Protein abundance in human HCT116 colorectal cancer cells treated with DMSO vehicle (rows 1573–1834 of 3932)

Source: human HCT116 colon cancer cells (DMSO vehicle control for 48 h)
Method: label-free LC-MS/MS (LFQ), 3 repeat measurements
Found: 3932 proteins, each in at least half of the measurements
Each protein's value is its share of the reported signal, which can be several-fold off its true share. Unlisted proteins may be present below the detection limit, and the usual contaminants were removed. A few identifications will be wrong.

UQCR10 (Cytochrome b-c1 complex subunit 9) [Q9UDW1]; 65 ppm
LYPLA1 (Acyl-protein thioesterase 1) [O75608]; 65 ppm
ENAH (Protein enabled homolog) [Q8N8S7]; 65 ppm
DYNC1LI1 (Cytoplasmic dynein 1 light intermediate chain 1) [Q9Y6G9]; 65 ppm
OGFR (Opioid growth factor receptor) [Q9NZT2]; 65 ppm
BID (BH3-interacting domain death agonist) [P55957]; 65 ppm
GFM1 (Elongation factor G, mitochondrial) [Q96RP9]; 65 ppm
MRPL37 (Large ribosomal subunit protein mL37) [Q9BZE1]; 65 ppm
GALK1 (Galactokinase) [P51570]; 65 ppm
CRKL (Crk-like protein) [P46109]; 65 ppm
UTP4 (U3 small nucleolar RNA-associated protein 4 homolog) [Q969X6]; 64 ppm
TMED7 (Transmembrane emp24 domain-containing protein 7) [Q9Y3B3]; 64 ppm
NHLRC2 (NHL repeat-containing protein 2) [Q8NBF2]; 64 ppm
CDH3 (Cadherin-3) [P22223]; 64 ppm
RAB35 (Ras-related protein Rab-35) [Q15286]; 64 ppm
RRP1 (Ribosomal RNA processing protein 1 homolog A) [P56182]; 64 ppm
DBNL (Drebrin-like protein) [Q9UJU6]; 64 ppm
RGS10 (Regulator of G-protein signaling 10) [O43665]; 64 ppm
NIT2 (Omega-amidase NIT2) [Q9NQR4]; 64 ppm
TUBA4A (Tubulin alpha-4A chain) [P68366]; 64 ppm
SEC23A (Protein transport protein Sec23A) [Q15436]; 64 ppm
TSTD1 (Thiosulfate:glutathione sulfurtransferase) [Q8NFU3]; 64 ppm
NUP107 (Nuclear pore complex protein Nup107) [P57740]; 64 ppm
PSME4 (Proteasome activator complex subunit 4) [Q14997]; 64 ppm
DNAJC3 (DnaJ homolog subfamily C member 3) [Q13217]; 64 ppm
ACAA1 (3-ketoacyl-CoA thiolase, peroxisomal) [P09110]; 63 ppm
CPSF3 (Cleavage and polyadenylation specificity factor subunit 3) [Q9UKF6]; 63 ppm
RAVER1 (Ribonucleoprotein PTB-binding 1) [Q8IY67]; 63 ppm
ARPC5 (Actin-related protein 2/3 complex subunit 5) [O15511]; 63 ppm
UTP14A (U3 small nucleolar RNA-associated protein 14 homolog A) [Q9BVJ6]; 63 ppm
NEDD8 (Ubiquitin-like protein NEDD8) [Q15843]; 63 ppm
SLC25A11 (Mitochondrial 2-oxoglutarate/malate carrier protein) [Q02978]; 63 ppm
TXNDC12 (Thioredoxin domain-containing protein 12) [O95881]; 63 ppm
NUCB2 (Nucleobindin-2) [P80303]; 63 ppm
LLGL2 (LLGL scribble cell polarity complex component 2) [Q6P1M3]; 63 ppm
NUP54 (Nucleoporin p54) [Q7Z3B4]; 63 ppm
SPTLC1 (Serine palmitoyltransferase 1) [O15269]; 63 ppm
NCLN (BOS complex subunit NCLN) [Q969V3]; 63 ppm
HYPK (Huntingtin-interacting protein K) [Q9NX55]; 63 ppm
ACOX1 (Peroxisomal acyl-coenzyme A oxidase 1) [Q15067]; 63 ppm
GDA (Guanine deaminase) [Q9Y2T3]; 63 ppm
SLTM (SAFB-like transcription modulator) [Q9NWH9]; 63 ppm
DRAP1 (Dr1-associated corepressor) [Q14919]; 63 ppm
MSI2 (RNA-binding protein Musashi homolog 2) [Q96DH6]; 63 ppm
ZRANB2 (Zinc finger Ran-binding domain-containing protein 2) [O95218]; 63 ppm
CSTF3 (Cleavage stimulation factor subunit 3) [Q12996]; 63 ppm
MPHOSPH10 (U3 small nucleolar ribonucleoprotein protein MPP10) [O00566]; 62 ppm
PDLIM7 (PDZ and LIM domain protein 7) [Q9NR12]; 62 ppm
GNL1 (Guanine nucleotide-binding protein-like 1) [P36915]; 62 ppm
CELF1 (CUGBP Elav-like family member 1) [Q92879]; 62 ppm
RABGGTA (Geranylgeranyl transferase type-2 subunit alpha) [Q92696]; 62 ppm
SIN3A (Paired amphipathic helix protein Sin3a) [Q96ST3]; 62 ppm
ARF6 (ADP-ribosylation factor 6) [P62330]; 62 ppm
DNPH1 (5-hydroxymethyl-dUMP N-hydrolase) [O43598]; 62 ppm
TOMM20 (Mitochondrial import receptor subunit TOM20 homolog) [Q15388]; 62 ppm
UTP15 (U3 small nucleolar RNA-associated protein 15 homolog) [Q8TED0]; 62 ppm
WDR82 (WD repeat-containing protein 82) [Q6UXN9]; 62 ppm
NLRP2 (NACHT, LRR and PYD domains-containing protein 2) [Q9NX02]; 61 ppm
SEC24C (Protein transport protein Sec24C) [P53992]; 61 ppm
CTNNBL1 (Beta-catenin-like protein 1) [Q8WYA6]; 61 ppm
FANCI (Fanconi anemia group I protein) [Q9NVI1]; 61 ppm
SEC22B (Vesicle-trafficking protein SEC22b) [O75396]; 61 ppm
STK39 (STE20/SPS1-related proline-alanine-rich protein kinase) [Q9UEW8]; 61 ppm
AQR (RNA helicase aquarius) [O60306]; 61 ppm
CISD1 (CDGSH iron-sulfur domain-containing protein 1) [Q9NZ45]; 61 ppm
SPAG9 (C-Jun-amino-terminal kinase-interacting protein 4) [O60271]; 61 ppm
ARHGEF16 (Rho guanine nucleotide exchange factor 16) [Q5VV41]; 61 ppm
CPSF7 (Cleavage and polyadenylation specificity factor subunit 7) [Q8N684]; 61 ppm
CLPP (ATP-dependent Clp protease proteolytic subunit, mitochondrial) [Q16740]; 61 ppm
PTPA (Serine/threonine-protein phosphatase 2A activator) [Q15257]; 60 ppm
MRPS31 (Small ribosomal subunit protein mS31) [Q92665]; 60 ppm
F11R (Junctional adhesion molecule A) [Q9Y624]; 60 ppm
CALD1 (Caldesmon) [Q05682]; 60 ppm
RBM26 (RNA-binding protein 26) [Q5T8P6]; 60 ppm
DIABLO (Diablo IAP-binding mitochondrial protein) [Q9NR28]; 60 ppm
GNAI3 (Guanine nucleotide-binding protein G(i) subunit alpha-3) [P08754]; 60 ppm
FKBP2 (Peptidyl-prolyl cis-trans isomerase FKBP2) [P26885]; 60 ppm
NCAPG (Condensin complex subunit 3) [Q9BPX3]; 60 ppm
SNRPF (Small nuclear ribonucleoprotein F) [P62306]; 60 ppm, found in 2 of 3
RAB1B (Ras-related protein Rab-1B) [Q9H0U4]; 59 ppm
PDE12 (2',5'-phosphodiesterase 12) [Q6L8Q7]; 59 ppm
GTSF1 (Gametocyte-specific factor 1) [Q8WW33]; 59 ppm
DNAAF5 (Dynein axonemal assembly factor 5) [Q86Y56]; 59 ppm
NUP85 (Nuclear pore complex protein Nup85) [Q9BW27]; 59 ppm
PTPN23 (Tyrosine-protein phosphatase non-receptor type 23) [Q9H3S7]; 59 ppm
NIP7 (60S ribosome subunit biogenesis protein NIP7 homolog) [Q9Y221]; 59 ppm
CSNK1A1/CSNK1A1L (Casein kinase I isoform alpha) [P48729]; 58 ppm
BYSL (Bystin) [Q13895]; 58 ppm
NUP160 (Nuclear pore complex protein Nup160) [Q12769]; 58 ppm
RPRD1B (Regulation of nuclear pre-mRNA domain-containing protein 1B) [Q9NQG5]; 58 ppm
ERLIN1 (Erlin-1) [O75477]; 58 ppm
MRPS27 (Small ribosomal subunit protein mS27) [Q92552]; 58 ppm
SLC38A2 (Sodium-coupled neutral amino acid symporter 2) [Q96QD8]; 58 ppm
PTK2 (Focal adhesion kinase 1) [Q05397]; 58 ppm
MAOB (Amine oxidase [flavin-containing] B) [P27338]; 58 ppm
RBM15 (RNA-binding protein 15) [Q96T37]; 58 ppm
LSM4 (U6 snRNA-associated Sm-like protein LSm4) [Q9Y4Z0]; 58 ppm
CDCP1 (CUB domain-containing protein 1) [Q9H5V8]; 58 ppm
GMFB (Glia maturation factor beta) [P60983]; 58 ppm
BLVRA (Biliverdin reductase A) [P53004]; 58 ppm
SUMO1 (Small ubiquitin-related modifier 1) [P63165]; 58 ppm
PRKRA (Interferon-inducible double-stranded RNA-dependent protein kinase activator A) [O75569]; 58 ppm
DYNC1LI2 (Cytoplasmic dynein 1 light intermediate chain 2) [O43237]; 57 ppm
TTC1 (Tetratricopeptide repeat protein 1) [Q99614]; 57 ppm
TFAM (Transcription factor A, mitochondrial) [Q00059]; 57 ppm
YTHDF2 (YTH domain-containing family protein 2) [Q9Y5A9]; 57 ppm
EXOSC2 (Exosome complex component RRP4) [Q13868]; 57 ppm
GAMT (Guanidinoacetate N-methyltransferase) [Q14353]; 57 ppm
ESF1 (ESF1 homolog) [Q9H501]; 57 ppm
ASMTL (Probable bifunctional dTTP/UTP pyrophosphatase/methyltransferase protein) [O95671]; 57 ppm
COPS6 (COP9 signalosome complex subunit 6) [Q7L5N1]; 56 ppm
AP1M2 (AP-1 complex subunit mu-2) [Q9Y6Q5]; 56 ppm
TNKS1BP1 (182 kDa tankyrase-1-binding protein) [Q9C0C2]; 56 ppm
ADAM10 (Disintegrin and metalloproteinase domain-containing protein 10) [O14672]; 56 ppm
SMNDC1 (Survival of motor neuron-related-splicing factor 30) [O75940]; 56 ppm
CLPX (ATP-dependent clpX-like chaperone, mitochondrial) [O76031]; 56 ppm
SEPHS1 (Selenide, water dikinase 1) [P49903]; 56 ppm
NT5C2 (Cytosolic purine 5'-nucleotidase) [P49902]; 56 ppm
NOB1 (RNA-binding protein NOB1) [Q9ULX3]; 56 ppm
PDCD10 (Programmed cell death protein 10) [Q9BUL8]; 56 ppm
COPG2 (Coatomer subunit gamma-2) [Q9UBF2]; 56 ppm
HSDL2 (Hydroxysteroid dehydrogenase-like protein 2) [Q6YN16]; 56 ppm
ZNF326 (DBIRD complex subunit ZNF326) [Q5BKZ1]; 56 ppm
IPO11 (Importin-11) [Q9UI26]; 56 ppm
MDC1 (Mediator of DNA damage checkpoint protein 1) [Q14676]; 56 ppm
SCRIB (Protein scribble homolog) [Q14160]; 56 ppm
TMEM43 (Transmembrane protein 43) [Q9BTV4]; 56 ppm
NOP16 (Nucleolar protein 16) [Q9Y3C1]; 55 ppm
PNPO (Pyridoxine-5'-phosphate oxidase) [Q9NVS9]; 55 ppm
MRPL1 (Large ribosomal subunit protein uL1m) [Q9BYD6]; 55 ppm
STK24 (Serine/threonine-protein kinase 24) [Q9Y6E0]; 55 ppm
GGCT (Gamma-glutamylcyclotransferase) [O75223]; 55 ppm
LSM8 (U6 snRNA-associated Sm-like protein LSm8) [O95777]; 55 ppm
HMOX2 (Heme oxygenase 2) [P30519]; 55 ppm
MYO1D (Unconventional myosin-Id) [O94832]; 55 ppm
DDX24 (ATP-dependent RNA helicase DDX24) [Q9GZR7]; 55 ppm
NDUFB5 (NADH dehydrogenase [ubiquinone] 1 beta subcomplex subunit 5, mitochondrial) [O43674]; 55 ppm
IST1 (IST1 homolog) [P53990]; 55 ppm
RCL1 (RNA 3'-terminal phosphate cyclase-like protein) [Q9Y2P8]; 55 ppm
PRRC2A (Protein PRRC2A) [P48634]; 55 ppm
CISD2 (CDGSH iron-sulfur domain-containing protein 2) [Q8N5K1]; 55 ppm
GCSH (Glycine cleavage system H protein, mitochondrial) [P23434]; 55 ppm
YKT6 (Synaptobrevin homolog YKT6) [O15498]; 55 ppm
CA2 (Carbonic anhydrase 2) [P00918]; 55 ppm
MBNL1 (Muscleblind-like protein 1) [Q9NR56]; 54 ppm
SEC16A (Protein transport protein Sec16A) [O15027]; 54 ppm
ACADSB (Short/branched chain specific acyl-CoA dehydrogenase, mitochondrial) [P45954]; 54 ppm
ARID1A (AT-rich interactive domain-containing protein 1A) [O14497]; 54 ppm
MT-ATP6 (ATP synthase F(0) complex subunit a) [P00846]; 54 ppm
HSD17B11 (Estradiol 17-beta-dehydrogenase 11) [Q8NBQ5]; 54 ppm
ATP5ME (ATP synthase F(0) complex subunit e, mitochondrial) [P56385]; 54 ppm
PFDN1 (Prefoldin subunit 1) [O60925]; 54 ppm
LAD1 (Ladinin-1) [O00515]; 54 ppm
PDXDC1 (Pyridoxal-dependent decarboxylase domain-containing protein 1) [Q6P996]; 54 ppm
POLR2E (DNA-directed RNA polymerases I, II, and III subunit RPABC1) [P19388]; 54 ppm
BUD31 (Protein BUD31 homolog) [P41223]; 54 ppm
CUL2 (Cullin-2) [Q13617]; 54 ppm
SNCG (Gamma-synuclein) [O76070]; 54 ppm
CCDC86 (Coiled-coil domain-containing protein 86) [Q9H6F5]; 54 ppm
IDH3G (Isocitrate dehydrogenase [NAD] subunit gamma, mitochondrial) [P51553]; 53 ppm
NUCKS1 (Nuclear ubiquitous casein and cyclin-dependent kinase substrate 1) [Q9H1E3]; 53 ppm
SKIC8 (Superkiller complex protein 8) [Q9GZS3]; 53 ppm
TST (Thiosulfate sulfurtransferase) [Q16762]; 53 ppm
CPSF1 (Cleavage and polyadenylation specificity factor subunit 1) [Q10570]; 53 ppm
PGLS (6-phosphogluconolactonase) [O95336]; 53 ppm
GCLC (Glutamate--cysteine ligase catalytic subunit) [P48506]; 53 ppm
RBM10 (RNA-binding protein 10) [P98175]; 53 ppm
PAPOLA (Poly(A) polymerase alpha) [P51003]; 53 ppm
PRPSAP1 (Phosphoribosyl pyrophosphate synthase-associated protein 1) [Q14558]; 53 ppm
UBA3 (NEDD8-activating enzyme E1 catalytic subunit) [Q8TBC4]; 53 ppm
GPHN (Gephyrin) [Q9NQX3]; 53 ppm
LSM6 (U6 snRNA-associated Sm-like protein LSm6) [P62312]; 53 ppm
CLTB (Clathrin light chain B) [P09497]; 53 ppm
TP53BP1 (TP53-binding protein 1) [Q12888]; 53 ppm
BPNT1 (3'(2'),5'-bisphosphate nucleotidase 1) [O95861]; 53 ppm
SLC25A22 (Mitochondrial glutamate carrier 1) [Q9H936]; 52 ppm
CAB39 (Calcium-binding protein 39) [Q9Y376]; 52 ppm
DCAF7 (DDB1- and CUL4-associated factor 7) [P61962]; 52 ppm
TTC27 (Tetratricopeptide repeat protein 27) [Q6P3X3]; 52 ppm
NDUFA12 (NADH dehydrogenase [ubiquinone] 1 alpha subcomplex subunit 12) [Q9UI09]; 52 ppm
NDUFV2 (NADH dehydrogenase [ubiquinone] flavoprotein 2, mitochondrial) [P19404]; 52 ppm
GNG5 (Guanine nucleotide-binding protein G(I)/G(S)/G(O) subunit gamma-5) [P63218]; 52 ppm, found in 2 of 3
ATP5MK (ATP synthase F(0) complex subunit k, mitochondrial) [Q96IX5]; 52 ppm, found in 2 of 3
ARHGEF1 (Rho guanine nucleotide exchange factor 1) [Q92888]; 51 ppm
LIN7C (Protein lin-7 homolog C) [Q9NUP9]; 51 ppm
GATAD2A (Transcriptional repressor p66-alpha) [Q86YP4]; 51 ppm
RPS27L (Ribosomal protein eS27-like) [Q71UM5]; 51 ppm
CSTF1 (Cleavage stimulation factor subunit 1) [Q05048]; 51 ppm
NOL11 (Nucleolar protein 11) [Q9H8H0]; 51 ppm
KRR1 (KRR1 small subunit processome component homolog) [Q13601]; 51 ppm
RFC1 (Replication factor C subunit 1) [P35251]; 51 ppm
SMAP (Small acidic protein) [O00193]; 51 ppm
SEH1L (Nucleoporin SEH1) [Q96EE3]; 51 ppm
MYCBP (c-Myc-binding protein) [Q99417]; 51 ppm
NOC4L (Nucleolar complex protein 4 homolog) [Q9BVI4]; 51 ppm
GDF15 (Growth/differentiation factor 15) [Q99988]; 51 ppm
SCFD1 (Sec1 family domain-containing protein 1) [Q8WVM8]; 51 ppm
TBL2 (Transducin beta-like protein 2) [Q9Y4P3]; 51 ppm
FAM50A (Protein FAM50A) [Q14320]; 51 ppm
WBP11 (WW domain-binding protein 11) [Q9Y2W2]; 51 ppm
PFN2 (Profilin-2) [P35080]; 50 ppm
PPIL4 (Peptidyl-prolyl cis-trans isomerase-like 4) [Q8WUA2]; 50 ppm
NDUFS8 (NADH dehydrogenase [ubiquinone] iron-sulfur protein 8, mitochondrial) [O00217]; 50 ppm
CD59 (CD59 glycoprotein) [P13987]; 50 ppm
CHTOP (Chromatin target of PRMT1 protein) [Q9Y3Y2]; 50 ppm
VPS4A (Vacuolar protein sorting-associated protein 4A) [Q9UN37]; 50 ppm
PUM1 (Pumilio homolog 1) [Q14671]; 50 ppm
ARFIP1 (Arfaptin-1) [P53367]; 50 ppm
ECHDC1 (Ethylmalonyl-CoA decarboxylase) [Q9NTX5]; 50 ppm
RALB (Ras-related protein Ral-B) [P11234]; 50 ppm
COPS5 (COP9 signalosome complex subunit 5) [Q92905]; 50 ppm
VAPB (Vesicle-associated membrane protein-associated protein B/C) [O95292]; 50 ppm
ITPA (Inosine triphosphate pyrophosphatase) [Q9BY32]; 49 ppm
LSM2 (U6 snRNA-associated Sm-like protein LSm2) [Q9Y333]; 49 ppm
SDF2L1 (Stromal cell-derived factor 2-like protein 1) [Q9HCN8]; 49 ppm
UFL1 (E3 UFM1-protein ligase 1) [O94874]; 49 ppm
MRPL38 (Large ribosomal subunit protein mL38) [Q96DV4]; 49 ppm
STAM (Signal transducing adapter molecule 1) [Q92783]; 49 ppm
KDM1A (Lysine-specific histone demethylase 1A) [O60341]; 49 ppm
LSM14A (Protein LSM14 homolog A) [Q8ND56]; 49 ppm
PLAA (Phospholipase A-2-activating protein) [Q9Y263]; 49 ppm
YAP1 (Transcriptional coactivator YAP1) [P46937]; 49 ppm
DDX10 (Probable ATP-dependent RNA helicase DDX10) [Q13206]; 49 ppm
AASDHPPT (L-aminoadipate-semialdehyde dehydrogenase-phosphopantetheinyl transferase) [Q9NRN7]; 49 ppm
ATP6V0A1 (V-type proton ATPase 116 kDa subunit a 1) [Q93050]; 49 ppm
GBE1 (1,4-alpha-glucan-branching enzyme) [Q04446]; 49 ppm
TTC4 (Tetratricopeptide repeat protein 4) [O95801]; 49 ppm
ARL8A (ADP-ribosylation factor-like protein 8A) [Q96BM9]; 49 ppm
HK2 (Hexokinase-2) [P52789]; 49 ppm
ATAD3B (ATPase family AAA domain-containing protein 3B) [Q5T9A4]; 49 ppm
DNAJC2 (DnaJ homolog subfamily C member 2) [Q99543]; 48 ppm
MED24 (Mediator of RNA polymerase II transcription subunit 24) [O75448]; 48 ppm
AP3M1 (AP-3 complex subunit mu-1) [Q9Y2T2]; 48 ppm
COX6A1 (Cytochrome c oxidase subunit 6A1, mitochondrial) [P12074]; 48 ppm
USP15 (Ubiquitin carboxyl-terminal hydrolase 15) [Q9Y4E8]; 48 ppm
ABHD11 (sn-1-specific diacylglycerol lipase ABHD11) [Q8NFV4]; 48 ppm
RAB18 (Ras-related protein Rab-18) [Q9NP72]; 48 ppm
KRAS (GTPase KRas) [P01116]; 48 ppm
PITRM1 (Presequence protease, mitochondrial) [Q5JRX3]; 48 ppm
CBFB (Core-binding factor subunit beta) [Q13951]; 48 ppm
HSPA14 (Heat shock 70 kDa protein 14) [Q0VDF9]; 48 ppm
RMDN1 (Regulator of microtubule dynamics protein 1) [Q96DB5]; 48 ppm
GORASP2 (Golgi reassembly-stacking protein 2) [Q9H8Y8]; 48 ppm
UCHL3 (Ubiquitin carboxyl-terminal hydrolase isozyme L3) [P15374]; 48 ppm
KLC3 (Kinesin light chain 3) [Q6P597]; 48 ppm
FXR2 (RNA-binding protein FXR2) [P51116]; 48 ppm
TRIP6 (Thyroid receptor-interacting protein 6) [Q15654]; 48 ppm
DCPS (m7GpppX diphosphatase) [Q96C86]; 48 ppm
ELP1 (Elongator complex protein 1) [O95163]; 48 ppm
PITPNA (Phosphatidylinositol transfer protein alpha isoform) [Q00169]; 48 ppm
MACROH2A2 (Core histone macro-H2A.2) [Q9P0M6]; 48 ppm
AGK (Acylglycerol kinase, mitochondrial) [Q53H12]; 47 ppm
HEBP1 (Heme-binding protein 1) [Q9NRV9]; 47 ppm
UQCRQ (Cytochrome b-c1 complex subunit 8) [O14949]; 47 ppm
PYM1 (Partner of Y14 and mago) [Q9BRP8]; 47 ppm
HELLS (Lymphoid-specific helicase) [Q9NRZ9]; 47 ppm
SMARCD2 (SWI/SNF-related matrix-associated actin-dependent regulator of chromatin subfamily D member 2) [Q92925]; 47 ppm
GTF3C3 (General transcription factor 3C polypeptide 3) [Q9Y5Q9]; 47 ppm
BCAS2 (Pre-mRNA-splicing factor SPF27) [O75934]; 47 ppm
TRMT1 (tRNA (guanine(26)-N(2))-dimethyltransferase) [Q9NXH9]; 47 ppm
NUDT2 (Bis(5'-nucleosyl)-tetraphosphatase [asymmetrical]) [P50583]; 47 ppm
POP1 (Ribonucleases P/MRP protein subunit POP1) [Q99575]; 47 ppm